Drosophila melanogaster Protein SMG9 (CG3857)

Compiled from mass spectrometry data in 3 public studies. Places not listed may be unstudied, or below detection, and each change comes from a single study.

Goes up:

P. entomophila infection (16 h) vs uninfected, in dissected guts of adult female Drosophila melanogaster: 1.7-fold (n=5)

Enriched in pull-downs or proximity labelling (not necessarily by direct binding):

UV crosslinked vs non-crosslinked, in oligo-dT polyA+ RNA pull-downs from Drosophila S2 cells: 9.7-fold (n=3)
MIM-Emerald pull-down vs yw control pull-down, in anti-GFP pull-downs from salivary glands of third instar Drosophila melanogaster larvae: 8-fold (n=4)